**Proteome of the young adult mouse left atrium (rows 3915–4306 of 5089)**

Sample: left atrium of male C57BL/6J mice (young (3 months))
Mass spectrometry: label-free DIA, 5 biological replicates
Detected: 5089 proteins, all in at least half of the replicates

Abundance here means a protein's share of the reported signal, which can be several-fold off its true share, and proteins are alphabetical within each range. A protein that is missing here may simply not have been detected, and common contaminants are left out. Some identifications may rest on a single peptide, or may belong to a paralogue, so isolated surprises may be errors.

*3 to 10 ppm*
Abcd4
Abcg2
Abhd18
Abhd6
Acbd3
Acy1
Adam17
Adam9
Aida
Aire
Akap10
Akap9
Aldh1a7
Alg3
Anapc4
Anapc7
Ankmy2
Ap4b1
Apba3
Apbb2
Aqp7
Arhgap21
Arhgap26
Arhgap27
Arhgap35
Arhgef10l
Arhgef17
Armcx3
Asap1
Ascc1
Atat1
Atp2a1
Atp6ap1
Atpsckmt
Aup1
B4galt1
Bloc1s1
Bscl2
C1qtnf9
C1ra
C5ar1
Ca8
Casp9
Ccdc25
Ccdc90b
Ccser2
Ccz1
Cdc42bpa
Cemip2
Cenpa
Cgnl1
Chad
Chd8
Chid1
Chl1
Chm
Ciapin1
Clip2
Clp1
Clptm1l
Cnot3
Cnot9
Cog2
Cog3
Col16a1
Colec12
Cox10
Cpe
Creg1
Crppa
Csdc2
Ctsc
Cyria
Daglb
Dapk3
Dcaf5
Dctn2
Ddx47
Dennd4b
Dennd5a
Dmpk
Dnajb5
Dnajc1
Dnajc9
Dock7
Dtx3l
Dus3l
Dusp23
Dvl3
Dyrk1a
Eif2d
Eml4
Enpp3
Eogt
Epb42
Eps15l1
Eral1
Erg28
Evpl
Exoc6b
Exosc8
Eya3
Fam114a2
Fam241b
Fbn2
Fbxo21
Fbxo30
Fbxw5
Fcsk
Fhip1b
Fip1l1
Fkbp9
Fnta
Folr2
Frmd8
Frzb
Fto
Fut8
Fv1
Gabpa
Gba2
Gimap1
Glipr2
Glrx
Gne
Golim4
Gpalpp1
Gramd4
Gtf3c1
Gtf3c5
Gulp1
Hcls1
Homer3
Hook1
Hspa13
Htt
Hycc1
Hykk
Iap
Ifih1
Ifit3
Igf2bp2
Igsf8
Ihh
Immp1l
Inpp4b
Ints1
Ints11
Irak1
Itgb3
Kalrn
Kat7
Kcnj8
Khdc4
Kif21a
Klhl31
Larp4
Ldlrap1
Leng1
Lipt1
Llgl1
Lrrc17
Lsg1
Luzp1
Lzic
Maged1
Man2a2
Man2b1
Map7
Marcksl1
Masp1
Mbd3
Mcrip1
Mef2d
Mepce
Mettl15
Mettl9
Mfap1a/Mfap1b
Mfsd3
Mical2
Micu3
Mme
Mocs1
Mocs3
Mpp7
Mrm3
Mrps25
mt-Co3
Mtss1
Mttp
Mvk
Myorg
Nans
Nat10
Ndc1
Nedd1
Nedd4l
Nf2
Nfic
Ngrn
Nip7
Nme6
Noa1
Nob1
Nosip
Nova2
Npc1
Npr2
Nt5c3b
Nt5m
Nudt18
Numbl
Nxn
Odr4
Orm1
Osbpl6
Parg
Parp4
Paxbp1
Pde2a
Pdgfra
Pdgfrb
Pds5a
Peak1
Pef1
Pelp1
Pex26
Pgap4
Phactr4
Phf2
Phka2
Phkg2
Pip5k1c
Pisd
Pitpnm2
Plcg2
Plin5
Pltp
Plxnd1
Pm20d1
Pnpla2
Polr2a
Ppih
Ppip5k1
Ppm1g
Ppm1l
Ppp1r18
Ppp1r21
Ppp1r9b
Ppp6r1
Prcp
Prmt3
Prorp
Prp4k
Psat1
Psme3
Ptk7
Ptpn21
Ptpn6
Ptprc
Ptrhd1
Pusl1
Pwp1
Pxk
Pxn
Q80WR5 – UPF0688 protein C1orf174 homolog
Q99KU6 – Bombesin receptor-activated protein C6orf89 homolog
Qsox2
Qtrt2
Rab13
Rab3il1
Ralgapa1
Ramac
Ranbp10
Rap1gap2
Rap1gds1
Rbfa
Rbm28
Rbsn
Rcc1l
Rchy1
Rela
Retreg1
Rgs10
Rhod
Rnf213
Rogdi
Rpf2
Rragd
Rrp12
Rtf1
Rxrg
Sarg
Scamp1
Scly
Scyl1
Sec23b
Sec61a2
Sema3b
Sepsecs
Serpine2
Setd6
Setd7
Sf3a3
Sfxn4
Sh2d4a
Sil1
Sin3a
Slc1a5
Slc29a2
Slc35b2
Slc9a8
Smarcal1
Smarce1
Smim8
Smndc1
Smoc2
Smpdl3a
Smtnl2
Snrpf
Snx21
Sord
Spast
Sphk2
Sptlc1
Sptlc2
Srgap2
St3gal5
Stag2
Stard3nl
Stat5b
Stk10
Ston1
Stxbp2
Stxbp5
Sympk
Syngr3
Taf9b
Tbc1d10b
Tbk1
Tbl3
Tead1
Tecpr1
Tex264
Tgfbr3
Thoc5
Tie1
Timm10b
Tm2d2
Tmem129
Tmem245
Tmem51
Tmem63a
Tnc
Tnrc6b
Tns3
Tp53bp1
Tpm3
Trafd1
Trak1
Trappc10
Trappc2l
Trmt1l
Tsen34
Ttc12
Ttll12
Tubb1
Tubgcp2
Tvp23b
Ubac2
Uprt
Vezt
Vipas39
Vma21
Vma22
Vps41
Washc2
Wdr82
Wnk2
Xrcc1
Yif1a
Ylpm1
Ythdc2
Ythdf2
Zc3h4
Zer1
Zfyve19
Zfyve21
Zfyve27
Znf638
Zyg11b
Zzef1